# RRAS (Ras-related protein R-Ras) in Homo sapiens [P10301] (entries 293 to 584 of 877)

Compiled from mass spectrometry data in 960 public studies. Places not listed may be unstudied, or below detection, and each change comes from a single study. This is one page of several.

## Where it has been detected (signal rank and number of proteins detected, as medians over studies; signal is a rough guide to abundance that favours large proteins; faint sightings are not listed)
ovarian tumor  rank 2200 of 7300 (3 studies, 1600 to 2600)
SK-OV-3 cells  rank 1800 of 4800 (3 studies, 860 to 2800)
pancreatic islets  rank 2000 of 5800 (2 studies, 1700 to 2300)
HMC3 cells  rank 2400 of 8100 (2 studies, 1100 to 3600)
786-O cells  rank 1100 of 1600 (1 study)
EA.hy926 cells  rank 2300 of 7900 (2 studies, 1300 to 3400)
EGI-1 cells  rank 2000 of 5800 (1 study)
dermal microvascular endothelial cells  rank 2200 of 6700 (2 studies, 980 to 3400)
WI-38 cells  rank 1300 of 2500 (1 study)
cardiac organoids  rank 1900 of 5200 (2 studies, 1700 to 2200)
skull  rank 1700 of 4200 (2 studies, 650 to 2800)
mural thrombus  rank 1100 of 1700 (1 study)
stem cell-derived cardiomyocyte aggregates  rank 1700 of 4000 (1 study)
LPS141 cells  rank 2200 of 6600 (1 study)
HT-1080 cells  rank 2200 of 6600 (4 studies, 1200 to 2600)
intestinal epithelial cell monolayers  rank 2000 of 5500 (1 study)
MDA-MB-415 cells  rank 1700 of 4000 (1 study)
SNU-423 cells  rank 2200 of 6600 (1 study)
SK-N-SH cells (Homo sapiens with Severe acute respiratory syndrome coronavirus 2)  rank 1800 of 4600 (1 study)
liver spheroids  rank 2100 of 5900 (1 study)
bile  rank 1200 of 2000 (2 studies, 1100 to 1300)
HFFF-TERT fibroblasts  rank 2300 of 6900 (2 studies, 2000 to 2500)
A-498 cells  rank 2300 of 7400 (1 study)
iPSC-derived astrocytes (Homo sapiens with JC polyomavirus)  rank 2400 of 7600 (1 study)
iPSC-derived midbrain dopaminergic neurons  rank 2300 of 6800 (2 studies, 2200 to 2400)
brainstem  rank 1700 of 4000 (1 study)
HBEC3-KT cells  rank 1900 of 4600 (1 study)
iPSC-derived cardioids  rank 1900 of 4600 (1 study)
bronchoalveolar lavage fluid  rank 1600 of 3200 (2 studies, 620 to 2500)
cerebral cortex  rank 2100 of 5600 (3 studies, 1800 to 2900)
C-28/I2 cells  rank 1700 of 3800 (1 study)
A549-ACE2 cells (Homo sapiens with Severe acute respiratory syndrome-related coronavirus)  rank 2100 of 5700 (1 study)
bladder cancer cell lines  rank 2000 of 4900 (1 study)
anterior lens capsule  rank 2100 of 5500 (1 study)
medulla oblongata  rank 1500 of 2900 (1 study)
HepaRG cells  rank 1400 of 2300 (2 studies, 1300 to 1400)
HGEK-16 gingival keratinocytes (Homo sapiens with Aggregatibacter actinomycetemcomitans)  rank 1600 of 3300 (1 study)
iPSC-derived myoblasts  rank 2100 of 5700 (1 study)
HFFF-TERT fibroblasts (Homo sapiens with Human betaherpesvirus 5)  rank 2400 of 7000 (2 studies, 1700 to 3100)
skeletal muscle fibers  rank 1500 of 2800 (2 studies, 1300 to 1700)
OVCAR-3 cells  rank 2700 of 8700 (2 studies, 2600 to 2700)
mature monocyte-derived dendritic cells (Homo sapiens with human herpesvirus 2)  rank 1800 of 3800 (1 study)
Capan-2 cells  rank 1700 of 3600 (2 studies, 1500 to 1900)
prefrontal cortex  rank 2600 of 8500 (1 study)
pheochromocytoma cells  rank 1700 of 3600 (1 study)
olfactory bulb  rank 1700 of 3300 (1 study)
MEG-01 cells  rank 2500 of 7300 (2 studies, 1600 to 3400)
choroid plexus organoids  rank 2300 of 6300 (1 study)
hTERT RPE-1 cells  rank 2500 of 7100 (3 studies, 1800 to 2500)
PSN1 cells  rank 2700 of 8900 (1 study)
AsPC-1 cells  rank 1800 of 4000 (3 studies, 1500 to 2600)
BLM cells  rank 2600 of 7700 (1 study)
HUVEC-CS cells  rank 2200 of 5900 (1 study)
cultured cancer cells  rank 2700 of 8300 (1 study)
HFF cells infected with parasites (Toxoplasma gondii with Homo sapiens)  rank 1900 of 4000 (1 study)
urothelial tumor cells  rank 1800 of 3700 (1 study)
testis  rank 1900 of 3900 (2 studies, 900 to 2800)
RD cells  rank 2600 of 7700 (2 studies, 2300 to 3000)
N/TERT keratinocytes  rank 2000 of 4700 (1 study)
BJ-5ta cells  rank 2400 of 6400 (1 study)
prostate cancer cells  rank 2800 of 8400 (2 studies, 2400 to 3100)
medulloblastoma tumor  rank 2800 of 8300 (1 study)
monocytes  rank 1600 of 2800 (3 studies, 1400 to 1900)
BT-549 cells  rank 2300 of 5900 (4 studies, 1500 to 3100)
A549 cells (Homo sapiens with Severe acute respiratory syndrome coronavirus 2)  rank 2000 of 4100 (4 studies, 1300 to 2200)
monocyte-derived mature dendritic cells  rank 1900 of 3900 (1 study)
monocytes (Homo sapiens with Zika virus)  rank 1600 of 2800 (1 study)
EBC-1 cells  rank 2600 of 7100 (1 study)
colorectal adenoma  rank 2200 of 5200 (2 studies, 1300 to 3100)
SK-MEL-147 cells  rank 2800 of 8000 (1 study)
MIA PaCa-2 cells  rank 2200 of 5200 (6 studies, 1400 to 4000)
transplanted colon organoids  rank 2100 of 4700 (1 study)
tonsil  rank 1900 of 3600 (2 studies, 1200 to 2500)
organotypic epidermis  rank 2500 of 6700 (1 study)
H4 cells  rank 2200 of 5100 (1 study)
ileum  rank 1900 of 3500 (1 study)
OKF6/TERT1 cells  rank 2000 of 4100 (1 study)
renal proximal tubular epithelial cells  rank 2700 of 7500 (1 study)
SU.86.86 cells  rank 2800 of 7900 (1 study)
CFPAC-1 cells  rank 1500 of 2200 (2 studies, 1400 to 1500)
HaCaT cells  rank 2600 of 6600 (5 studies, 820 to 4000)
oral squamous cell carcinoma  rank 2100 of 4600 (1 study)
Burkitt lymphoma tumor  rank 2200 of 4900 (1 study)
SCC-25 cells  rank 1800 of 3300 (1 study)
THP-1 macrophages  rank 2400 of 5500 (4 studies, 1800 to 4100)
pelvis  rank 2300 of 5400 (1 study)
cerebellum  rank 2000 of 3900 (1 study)
renal proximal tubular epithelial cells (Homo sapiens with BK polyomavirus)  rank 2800 of 7500 (1 study)
circulating osteoprogenitor cells  rank 1700 of 2900 (1 study)
intestine  rank 1600 of 2600 (1 study)
iPSC-derived microglia  rank 2300 of 5000 (2 studies, 1300 to 3200)
internal thoracic artery endothelial cells  rank 1800 of 3000 (1 study)
KYSE-270 cells  rank 2900 of 8300 (1 study)
H4 neuroglioma cells  rank 1900 of 3500 (1 study)
A431 cells  rank 2900 of 8000 (2 studies, 2600 to 3200)
BT12 cells  rank 1600 of 2400 (1 study)
RERF-LC-KJ cells  rank 1800 of 3300 (1 study)
patient-derived tumoroids  rank 2700 of 6600 (1 study)
mature monocyte-derived dendritic cells  rank 2000 of 3800 (1 study)
HPNE cells  rank 2300 of 4900 (1 study)
CaOV3 cells  rank 2300 of 5000 (1 study)
mesangial cells  rank 2700 of 6800 (1 study)
A2780 cells  rank 2800 of 7300 (3 studies, 1400 to 3000)
ovarian carcinoma  rank 2200 of 4400 (1 study)
NIH:OVCAR-3 cells  rank 2300 of 4900 (1 study)
parietal cortex  rank 2000 of 3700 (1 study)
DLD-1 cells  rank 3000 of 7800 (4 studies, 2500 to 3800)
NCI-H292 cells  rank 2600 of 6000 (1 study)
monocyte-derived mature dendritic cells (Homo sapiens with Human alphaherpesvirus 2)  rank 2100 of 3900 (1 study)
HFFF2 cells (Homo sapiens with Human betaherpesvirus 5)  rank 2800 of 6800 (1 study)
Caki-2 cells  rank 2000 of 3300 (1 study)
SK-N-SH cells  rank 2000 of 3300 (1 study)
epithelium overlying fibroblastic foci  rank 1700 of 2500 (1 study)
NCI-H1568 cells  rank 2900 of 7200 (1 study)
HK-2 cells (Homo sapiens with Severe acute respiratory syndrome coronavirus 2)  rank 2300 of 4300 (1 study)
giant cell tumor of bone cells  rank 2900 of 7000 (1 study)
mature monocyte-derived dendritic cells (Homo sapiens with human herpesvirus 1)  rank 2100 of 3800 (1 study)
143B cells  rank 2300 of 4500 (1 study)
embryonic stem cells  rank 3300 of 9000 (3 studies, 1600 to 4800)
tumor pericytes  rank 2600 of 5600 (1 study)
HCT116 cells  rank 2700 of 6000 (23 studies, middle half 2000 to 3600)
brain  rank 2400 of 4900 (4 studies, 1500 to 3100)
HGEK-16 gingival keratinocytes (Homo sapiens with Aggregatibacter aphrophilus)  rank 2000 of 3300 (1 study)
diffuse intrinsic pontine glioma cells  rank 2000 of 3300 (1 study)
NCI-H1975 cells  rank 2600 of 5500 (2 studies, 1600 to 3600)
A673 cells  rank 2700 of 5900 (2 studies)
ERα-CALUX cells  rank 2400 of 4700 (1 study)
occipital cortex  rank 2200 of 3800 (1 study)
granulosa cells  rank 2400 of 4600 (2 studies)
intrahepatic cholangiocarcinoma cell lines  rank 1800 of 2700 (1 study)
gastric cancer cell lines  rank 3100 of 7500 (1 study)
colorectal cancer organoids  rank 2900 of 6400 (1 study)
colon organoids  rank 2600 of 5400 (2 studies, 2100 to 3100)
HepG2 cells  rank 2800 of 6300 (8 studies, middle half 2600 to 3400)
HaCaT cells (Homo sapiens with Human alphaherpesvirus 1)  rank 2900 of 6600 (1 study)
trophoblast stem cells  rank 2400 of 4400 (1 study)
H1944 cells  rank 1800 of 2700 (1 study)
JSQ-3 cells  rank 2000 of 3300 (1 study)
cervical squamous cell carcinoma cells  rank 2900 of 6300 (1 study)
SK-N-SH cells (Homo sapiens with West Nile virus)  rank 2000 of 3200 (1 study)
Panc-1 cells  rank 2900 of 6600 (5 studies, 1100 to 3700)
SK-N-SH cells (Homo sapiens with Japanese encephalitis virus)  rank 2000 of 3200 (1 study)
HPAF-II cells  rank 1900 of 2700 (3 studies, 790 to 2100)
endometrium  rank 2300 of 4000 (1 study)
nasal mucosa  rank 2300 of 4000 (1 study)
tumor  rank 2900 of 6200 (1 study)
epidermis of skin equivalent  rank 2200 of 3700 (1 study)
HGEK-16 gingival keratinocytes  rank 2000 of 3100 (1 study)
monocyte-derived mature dendritic cells (Homo sapiens with Human alphaherpesvirus 1)  rank 2300 of 3900 (1 study)
soleus muscle  rank 2500 of 4700 (2 studies, 2500 to 2600)
midbrain organoids  rank 2900 of 6300 (1 study)
22Rv1 cells  rank 2600 of 5100 (3 studies, 2500 to 3600)
colon cancer cells  rank 2900 of 6100 (1 study)
spleen  rank 2100 of 3200 (1 study)
mobilized peripheral blood CD34+ cells  rank 3400 of 8300 (1 study)
frontal cortex  rank 2800 of 5500 (2 studies, 1900 to 3600)
SCC61 cells  rank 2200 of 3300 (1 study)
Caco-2 cells (Homo sapiens with Severe acute respiratory syndrome coronavirus 2)  rank 3000 of 6300 (2 studies, 2600 to 3400)
UPMM3 cells  rank 2100 of 3200 (1 study)
osteosarcoma cells  rank 3200 of 7100 (1 study)
RH36 cells  rank 2500 of 4300 (1 study)
UPMM2 cells  rank 2100 of 3000 (1 study)
SUM159PT cells  rank 3000 of 6400 (3 studies, 2200 to 4300)
ovarian clear cell carcinoma cells  rank 3000 of 6100 (1 study)
MV4-11 cells  rank 3400 of 8100 (2 studies, 3300 to 3500)
NCI-H1650 cells  rank 2200 of 3300 (1 study)
hippocampus  rank 2600 of 4700 (2 studies, 2300 to 3000)
HLE-B3 cells  rank 2600 of 4600 (1 study)
HGEK-16 gingival keratinocytes (Homo sapiens with Aggregatibacter aphrophilus with Aggregatibacter actinomycetemcomitans)  rank 2200 of 3300 (1 study)
QH cells  rank 2300 of 3500 (1 study)
SW480 cells  rank 3300 of 7400 (6 studies, 1800 to 4400)
blastocyst  rank 3000 of 5800 (1 study)
iPSC-derived cardiomyocyte differentiation culture  rank 2600 of 4400 (1 study)
temporal lobe  rank 2400 of 3800 (1 study)
K029A cells  rank 3100 of 6300 (1 study)
SW1990 cells  rank 3300 of 7000 (1 study)
urothelial cells (Homo sapiens with BK polyomavirus)  rank 3400 of 7500 (1 study)
BT-474 cells  rank 3400 of 7300 (2 studies, 2600 to 4200)
glioma stem cells  rank 3700 of 8500 (2 studies, 3400 to 3900)
OVSAHO cells  rank 2800 of 5000 (1 study)
cancer cell lines  rank 3300 of 6900 (2 studies, 3300 to 3400)
BxPC-3 cells  rank 2300 of 3400 (2 studies)
entorhinal cortex  rank 2800 of 4800 (1 study)
urothelial cells  rank 3500 of 7500 (1 study)
MCF7 and T47D cells  rank 3500 of 7400 (1 study)
differentiated neural progenitor cells  rank 3200 of 5900 (1 study)
HFFF-TERT fibroblasts (Homo sapiens with human cytomegalovirus)  rank 3100 of 5800 (1 study)
Caco-2 cells  rank 3600 of 7400 (1 study)
induced hepatocytes  rank 3200 of 5900 (1 study)
iPSC-derived cardiac cells  rank 3400 of 6800 (1 study)
honeycomb cyst airway  rank 2500 of 3500 (1 study)
HEK293 cells  rank 3600 of 7200 (7 studies, 2000 to 6000)
MCF7 cells  rank 3200 of 5700 (14 studies, middle half 2500 to 4100)
fibroblasts (Homo sapiens with human cytomegalovirus)  rank 3400 of 6600 (1 study)
medulloblastoma  rank 3700 of 7700 (2 studies, 2700 to 4700)
CD4+ T cells  rank 3800 of 7700 (2 studies, 3100 to 4400)
D283 Med cells  rank 4200 of 9600 (1 study)
luminal progenitor cells  rank 3300 of 5800 (1 study)
SCaBER cells  rank 3200 of 5400 (1 study)
vertebra  rank 3300 of 5700 (1 study)
DAOY cells  rank 3400 of 5900 (2 studies, 2100 to 4700)
HEK293A cells  rank 2900 of 4400 (1 study)
neutrophils  rank 3100 of 5000 (1 study)
head and neck squamous cell carcinoma tumor  rank 4200 of 9200 (1 study)
HPAC cells  rank 3400 of 6100 (1 study)
HMy2.C1R cells  rank 3900 of 7700 (1 study)
LNCaP cells  rank 3600 of 6600 (3 studies, 2600 to 5800)
BT-20 cells  rank 3400 of 6000 (2 studies, 1600 to 5300)
skin-derived mast cells  rank 2900 of 4100 (1 study)
Hep3B2.1-7 cells  rank 3600 of 6600 (1 study)
CA1 region of hippocampus  rank 3300 of 5300 (1 study)
SH-SY5Y cells  rank 4100 of 8000 (6 studies, 2200 to 5900)
LM3 cells  rank 3300 of 5300 (1 study)
naive T cells  rank 3400 of 5400 (1 study)
U251 cells  rank 3400 of 5400 (1 study)
SKOV3-IP1 cells  rank 3700 of 6300 (1 study)
THP-1 macrophages (Homo sapiens with Vaccinia virus)  rank 3900 of 7200 (1 study)
K562 cells  rank 4100 of 7700 (7 studies, 1800 to 5600)
hepatocytes  rank 3400 of 5200 (1 study)
Jurkat cells  rank 4000 of 7500 (3 studies, 1900 to 4700)
Huh7 cells  rank 4000 of 7400 (9 studies, middle half 2300 to 4300)
A375 cells  rank 3700 of 6100 (7 studies, 2100 to 5000)
THP-1 cells  rank 3300 of 4800 (5 studies, 2000 to 4000)
Huh7 cells (Homo sapiens with MERS coronavirus)  rank 3900 of 6900 (1 study)
HEL cells  rank 3500 of 5500 (1 study)
cerebral organoids  rank 3800 of 6500 (2 studies, 3800 to 3900)
kidney tubules  rank 3400 of 5000 (1 study)
1321N1 cells  rank 5100 of 11000 (1 study)
HAP1 cells  rank 4100 of 7100 (5 studies, 1500 to 5800)
293T cells (Homo sapiens with Severe acute respiratory syndrome coronavirus 2)  rank 4300 of 7600 (1 study)
Ramos cells  rank 4100 of 6800 (1 study)
MDA-MB-468 cells  rank 4100 of 6700 (3 studies, 2600 to 5700)
SET-2 cells  rank 3900 of 5900 (1 study)
SNU-C5 cells  rank 4500 of 8000 (1 study)
induced pluripotent stem cells  rank 4500 of 7800 (6 studies, 1100 to 6100)
LS1034 cells  rank 4500 of 7900 (1 study)
SNU-C5 cells (Homo sapiens with Escherichia coli)  rank 4900 of 9100 (1 study)
OPM-2 cells  rank 4600 of 8100 (1 study)
leukemic stem/progenitor cells  rank 4600 of 7800 (1 study)
SK-MEL-2 cells  rank 4600 of 8000 (1 study)
AML cells  rank 4000 of 6000 (1 study)
Ewing sarcoma xenograft tumors (Homo sapiens with Mus musculus)  rank 3900 of 5600 (1 study)
KM12 cells  rank 4300 of 6700 (1 study)
LS180 cells  rank 5500 of 11000 (1 study)
prostate cancer organoids  rank 4500 of 7100 (1 study)
KBM-7 cells  rank 4600 of 7500 (1 study)
293T cells  rank 4600 of 7600 (1 study)
RKO cells  rank 4500 of 7300 (1 study)
Huh7 cells (Homo sapiens with SARS coronavirus)  rank 4300 of 6500 (1 study)
Huh7 cells (Homo sapiens with Severe acute respiratory syndrome coronavirus 2)  rank 4700 of 7600 (1 study)
COR-L24 cells  rank 5000 of 8500 (1 study)
LM2 cells  rank 4700 of 7400 (1 study)
mammary xenograft tumor (Homo sapiens with Mus musculus)  rank 4900 of 8100 (1 study)
HEK293T cells  rank 5100 of 8500 (5 studies, 3300 to 6400)
SW620 cells  rank 4900 of 7900 (1 study)
trophectoderm-like cells  rank 5200 of 8600 (1 study)
KM12C cells  rank 4600 of 6800 (1 study)
MFM223 and MDA-MB-231 cells  rank 4700 of 6900 (1 study)
MD55A3 cells  rank 5000 of 7700 (1 study)
GP2d cells  rank 4700 of 6700 (1 study)
induced neurons  rank 5100 of 7600 (3 studies, 3200 to 6500)
WM239A cells  rank 5000 of 7200 (1 study)
MEL202 R625G-DEG cells  rank 5300 of 7900 (1 study)
SEM cells  rank 5400 of 8100 (1 study)
TT cells  rank 5400 of 8100 (1 study)
embryoid bodies  rank 6400 of 9500 (1 study)
SK-MEL-28 cells  rank 7500 of 11000 (1 study)

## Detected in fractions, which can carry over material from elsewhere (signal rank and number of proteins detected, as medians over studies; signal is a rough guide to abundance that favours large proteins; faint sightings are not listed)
trophectoderm stem cells, extracellular vesicles  rank 120 of 2300 (1 study)
dermal fibroblasts, extracellular matrix  rank 97 of 1400 (1 study)
YTS-1 cells, extracellular vesicles  rank 55 of 410 (1 study)
vascular smooth muscle cells, extracellular vesicles  rank 170 of 3900 (1 study)
carotid atherosclerotic plaque, extracellular vesicles  rank 91 of 980 (2 studies, 90 to 92)
HUVEC, extracellular matrix deposit  rank 120 of 1700 (1 study)
HT-29 cells, extracellular vesicles  rank 170 of 2300 (1 study)
SK-N-AS cells, plasma membrane  rank 240 of 4400 (1 study)
lung, extracellular vesicles  rank 160 of 1800 (1 study)
glomerulus, cellular fraction  rank 180 of 2300 (1 study)
PANC-1 cells, extracellular vesicles  rank 200 of 2500 (1 study)
aortic valve, extracellular vesicles  rank 120 of 900 (1 study)
LoVo cells, extracellular vesicles  rank 190 of 2000 (1 study)
MDA-MB-231 cells, extracellular vesicles  rank 160 of 1200 (4 studies, 87 to 320)
appendix, lysosome-enriched fraction  rank 220 of 2100 (1 study)
MCF10A cells, extracellular vesicles  rank 210 of 2100 (1 study)
A549 cells, early endosomes (Homo sapiens with Influenza A virus)  rank 410 of 7400 (1 study)
cerebral cortex, microvessels  rank 380 of 6100 (1 study)
A549 cells, late endosomes (Homo sapiens with Influenza A virus)  rank 420 of 7200 (1 study)
MRC-5 cells, membranes  rank 270 of 2800 (1 study)
glioma cells, extracellular vesicles  rank 160 of 980 (1 study)
myoblasts, membranes  rank 300 of 3000 (1 study)
engineered vascular tissue, ECM-enriched extract (guanidine)  rank 510 of 7800 (1 study)
cardiac progenitor cells, extracellular vesicles  rank 190 of 960 (2 studies, 130 to 240)
SK-OV-3 cells, extracellular vesicles  rank 210 of 1200 (1 study)